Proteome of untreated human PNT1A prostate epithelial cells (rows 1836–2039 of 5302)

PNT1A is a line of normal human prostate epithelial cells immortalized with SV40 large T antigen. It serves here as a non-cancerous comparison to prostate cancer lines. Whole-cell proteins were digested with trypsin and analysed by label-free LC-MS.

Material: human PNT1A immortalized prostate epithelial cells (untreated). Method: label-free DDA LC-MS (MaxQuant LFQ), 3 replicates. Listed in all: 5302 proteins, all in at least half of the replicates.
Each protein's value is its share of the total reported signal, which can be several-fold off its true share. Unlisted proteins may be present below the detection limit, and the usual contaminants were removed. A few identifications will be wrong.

gene_name	protein	amount (ppm)
SQSTM1	Sequestosome-1	58
BPNT1	3'(2'),5'-bisphosphate nucleotidase 1	58
AK4	Adenylate kinase 4, mitochondrial	57
EIF3K	Eukaryotic translation initiation factor 3 subunit K	57
PI4K2A	Phosphatidylinositol 4-kinase type 2-alpha	57
RBM10	RNA-binding protein 10	57
CDC42	Cell division control protein 42 homolog	57
GNL1	Guanine nucleotide-binding protein-like 1	57
WDR82	WD repeat-containing protein 82	57
GSTM2	Glutathione S-transferase Mu 2	57
P3H1	Prolyl 3-hydroxylase 1	57
PRP4K	Serine/threonine-protein kinase PRP4 homolog	57
GORASP2	Golgi reassembly-stacking protein 2	57
BZW2	eIF5-mimic protein 1	57
GPKOW	G-patch domain and KOW motifs-containing protein	57
ILVBL	2-hydroxyacyl-CoA lyase 2	57
CIT	Citron Rho-interacting kinase	57
ABI1	Abl interactor 1	57
DDRGK1	DDRGK domain-containing protein 1	57
TES	Testin	57
CDKN2A	Cyclin-dependent kinase inhibitor 2A	57
TUBB3	Tubulin beta-3 chain	56
POLR2H	DNA-directed RNA polymerases I, II, and III subunit RPABC3	56
SF3B6	Splicing factor 3B subunit 6	56
TRUB1	Pseudouridylate synthase TRUB1	56
CISD1	CDGSH iron-sulfur domain-containing protein 1	56
FAF1	FAS-associated factor 1	56
SKIC3	Superkiller complex protein 3	56
H2AC6/H2AC25/H2AC4	Histone H2A type 1-C	56
XPNPEP1	Xaa-Pro aminopeptidase 1	56
DHCR24	Delta(24)-sterol reductase	56
UACA	Uveal autoantigen with coiled-coil domains and ankyrin repeats	56
ME1	NADP-dependent malic enzyme	56
CSRP2	Cysteine and glycine-rich protein 2	56
THOC3	THO complex subunit 3	56
SEC11A	Signal peptidase complex catalytic subunit SEC11A	56
CEBPZ	CCAAT/enhancer-binding protein zeta	56
NEK9	Serine/threonine-protein kinase Nek9	56
RPS6KA1	Ribosomal protein S6 kinase alpha-1	56
TRAM1	Translocating chain-associated membrane protein 1	56
DDX54	ATP-dependent RNA helicase DDX54	56
RNH1	Ribonuclease inhibitor	56
NUDT1	Oxidized purine nucleoside triphosphate hydrolase	56
NDUFC2/NDUFC2-KCTD14	NADH dehydrogenase [ubiquinone] 1 subunit C2	56
CDC73	Parafibromin	56
ATP6V0A1	V-type proton ATPase 116 kDa subunit a 1	55
POLDIP3	Polymerase delta-interacting protein 3	55
DNAAF5	Dynein axonemal assembly factor 5	55
RBM28	RNA-binding protein 28	55
WASHC5	WASH complex subunit 5	55
DNAJC7	DnaJ homolog subfamily C member 7	55
CCDC6	Coiled-coil domain-containing protein 6	55
KRR1	KRR1 small subunit processome component homolog	55
STX5	Syntaxin-5	55
WASHC4	WASH complex subunit 4	55
BROX	BRO1 domain-containing protein BROX	55
HBS1L	HBS1-like protein	55
PTPN23	Tyrosine-protein phosphatase non-receptor type 23	55
BLM	RecQ-like DNA helicase BLM	55
RPA3	Replication protein A 14 kDa subunit	55
LUC7L	Putative RNA-binding protein Luc7-like 1	55
STXBP1	Syntaxin-binding protein 1	55
PFDN5	Prefoldin subunit 5	55
SKIC2	Superkiller complex protein 2	54
REXO2	Oligoribonuclease, mitochondrial	54
U2AF1	Splicing factor U2AF 35 kDa subunit	54
ISYNA1	Inositol-3-phosphate synthase 1	54
WASL	Actin nucleation-promoting factor WASL	54
STK26	Serine/threonine-protein kinase 26	54
TTC28	Tetratricopeptide repeat protein 28	54
MMUT	Methylmalonyl-CoA mutase, mitochondrial	54
KIF23	Kinesin-like protein KIF23	54
INTS1	Integrator complex subunit 1	54
SYAP1	Synapse-associated protein 1	54
OCC1	Overexpressed in colon carcinoma 1 protein	54
GOLT1B	Vesicle transport protein GOT1B	54
TUBB2B	Tubulin beta-2B chain	54
PLOD1	Procollagen-lysine,2-oxoglutarate 5-dioxygenase 1	54
SNTB2	Beta-2-syntrophin	53
TKFC	Triokinase/FMN cyclase	53
CERS2	Ceramide synthase 2	53
LRRC40	Leucine-rich repeat-containing protein 40	53
BTF3L4	Transcription factor BTF3 homolog 4	53
SEC13	Protein SEC13 homolog	53
OGT	UDP-N-acetylglucosamine--peptide N-acetylglucosaminyltransferase 110 kDa subunit	53
PCBD1	Pterin-4-alpha-carbinolamine dehydratase	53
HTATSF1	17S U2 SnRNP complex component HTATSF1	53
GINS4	DNA replication complex GINS protein SLD5	53
SRPK2	SRSF protein kinase 2	53
PPL	Periplakin	52
GSTM4/GSTM1	Glutathione S-transferase Mu 4	52
GAK	Cyclin-G-associated kinase	52
BAG2	BAG family molecular chaperone regulator 2	52
HGS	Hepatocyte growth factor-regulated tyrosine kinase substrate	52
MRPL37	Large ribosomal subunit protein mL37	52
NDUFA5	NADH dehydrogenase [ubiquinone] 1 alpha subcomplex subunit 5	52
TCEAL3/TCEAL5/TCEAL6	Transcription elongation factor A protein-like 3	52
FIP1L1	Pre-mRNA 3'-end-processing factor FIP1	52
IGF2BP3	Insulin-like growth factor 2 mRNA-binding protein 3	52
XRCC1	DNA repair protein XRCC1	52
SEC61B	Protein transport protein Sec61 subunit beta	52
MRPL46	Large ribosomal subunit protein mL46	52
AAMDC	Mth938 domain-containing protein	52
ESRP1	Epithelial splicing regulatory protein 1	52
CDK11B/CDK11A	Cyclin-dependent kinase 11B	52
NIBAN1	Protein Niban 1	52
LAS1L	Ribosomal biogenesis protein LAS1L	52
HSPBP1	Hsp70-binding protein 1	52
PAWR	PRKC apoptosis WT1 regulator protein	52
ZC3H4	Zinc finger CCCH domain-containing protein 4	52
NDUFB4	NADH dehydrogenase [ubiquinone] 1 beta subcomplex subunit 4	52
PSMG1	Proteasome assembly chaperone 1	52
CLPB	Mitochondrial disaggregase	52
SH3BGRL	Adapter SH3BGRL	52
ME2	NAD-dependent malic enzyme, mitochondrial	51
MRPL19	Large ribosomal subunit protein bL19m	51
WDR87	WD repeat-containing protein 87	51
RAE1	mRNA export factor RAE1	51
LYPLA1	Acyl-protein thioesterase 1	51
SRPRB	Signal recognition particle receptor subunit beta	51
DERL1	Derlin-1	51
IQGAP3	Ras GTPase-activating-like protein IQGAP3	51
NBN	Nibrin	51
PPM1A	Protein phosphatase 1A	51
MYEF2	Myelin expression factor 2	51
EBP	3-beta-hydroxysteroid-Delta(8),Delta(7)-isomerase	51
FANCI	Fanconi anemia group I protein	51
ALDH6A1	Methylmalonate-semialdehyde/malonate-semialdehyde dehydrogenase [acylating], mitochondrial	51
NME3	Nucleoside diphosphate kinase 3	51
PFDN1	Prefoldin subunit 1	51
PIGS	GPI-anchor transamidase component PIGS	51
CEP170	Centrosomal protein of 170 kDa	51
MRPL3	Large ribosomal subunit protein uL3m	51
RBM42	RNA-binding protein 42	51
ZNF638	Zinc finger protein 638	51
LARS2	Leucine--tRNA ligase, mitochondrial	51
PBDC1	Protein PBDC1	51
PRKAR2A	cAMP-dependent protein kinase type II-alpha regulatory subunit	51
SPCS1	Signal peptidase complex subunit 1	51
SFXN3	Sideroflexin-3	50
PPIL1	Peptidyl-prolyl cis-trans isomerase-like 1	50
LSM8	U6 snRNA-associated Sm-like protein LSm8	50
BIRC6	Dual E2 ubiquitin-conjugating enzyme/E3 ubiquitin-protein ligase BIRC6	50
EIF2B1	Translation initiation factor eIF2B subunit alpha	50
PRPSAP1	Phosphoribosyl pyrophosphate synthase-associated protein 1	50
PI4KA	Phosphatidylinositol 4-kinase alpha	50
MRPS9	Small ribosomal subunit protein uS9m	50
WBP2	WW domain-binding protein 2	50
CDH2	Cadherin-2	50
NUP85	Nuclear pore complex protein Nup85	50
LLGL1	Lethal(2) giant larvae protein homolog 1	50
PON2	Serum paraoxonase/arylesterase 2	50
MIA3	Transport and Golgi organization protein 1 homolog	50
EPB41L1	Band 4.1-like protein 1	50
MAGT1	Dolichyl-diphosphooligosaccharide--protein glycosyltransferase subunit MAGT1	49
EIF2B4	Translation initiation factor eIF2B subunit delta	49
GNA13	Guanine nucleotide-binding protein subunit alpha-13	49
GGCT	Gamma-glutamylcyclotransferase	49
MRI1	Methylthioribose-1-phosphate isomerase	49
COA3	Cytochrome c oxidase assembly factor 3 homolog, mitochondrial	49
AP2S1	AP-2 complex subunit sigma	49
WDR5	WD repeat-containing protein 5	49
HRAS	GTPase HRas	49
CNOT9	CCR4-NOT transcription complex subunit 9	49
UQCRQ	Cytochrome b-c1 complex subunit 8	49
RAVER1	Ribonucleoprotein PTB-binding 1	49
LIN7A	Protein lin-7 homolog A	49
DAD1	Dolichyl-diphosphooligosaccharide--protein glycosyltransferase subunit DAD1	49
CTSA	Lysosomal protective protein	49
NIFK	MKI67 FHA domain-interacting nucleolar phosphoprotein	49
DCTPP1	dCTP pyrophosphatase 1	49
NRBP1	Nuclear receptor-binding protein	49
SPCS3	Signal peptidase complex subunit 3	49
NADK2	NAD kinase 2, mitochondrial	49
CLIC3	Chloride intracellular channel protein 3	49
ITPA	Inosine triphosphate pyrophosphatase	49
MRPL38	Large ribosomal subunit protein mL38	49
NDRG3	Protein NDRG3	49
REEP5	Receptor expression-enhancing protein 5	49
QKI	KH domain-containing RNA-binding protein QKI	48
CWF19L1	CWF19-like protein 1	48
BYSL	Bystin	48
TBL3	Transducin beta-like protein 3	48
IWS1	Protein IWS1 homolog	48
WTAP	Pre-mRNA-splicing regulator WTAP	48
PWP2	Periodic tryptophan protein 2 homolog	48
ARMT1	Damage-control phosphatase ARMT1	48
HEBP1	Heme-binding protein 1	48
CNTNAP1	Contactin-associated protein 1	48
ETHE1	Persulfide dioxygenase ETHE1, mitochondrial	48
ALDH16A1	Aldehyde dehydrogenase family 16 member A1	48
CSTF3	Cleavage stimulation factor subunit 3	48
VPS13C	Intermembrane lipid transfer protein VPS13C	48
NTPCR	Cancer-related nucleoside-triphosphatase	48
PPP1CC	Serine/threonine-protein phosphatase PP1-gamma catalytic subunit	48
IMPA1	Inositol monophosphatase 1	48
GRWD1	Glutamate-rich WD repeat-containing protein 1	47
DST	Dystonin	47
SCO1	Protein SCO1 homolog, mitochondrial	47
ASH2L	Set1/Ash2 histone methyltransferase complex subunit ASH2	47
MON2	Protein MON2 homolog	47
EXOC3	Exocyst complex component 3	47
PAPSS2	Bifunctional 3'-phosphoadenosine 5'-phosphosulfate synthase 2	47
AP3M1	AP-3 complex subunit mu-1	47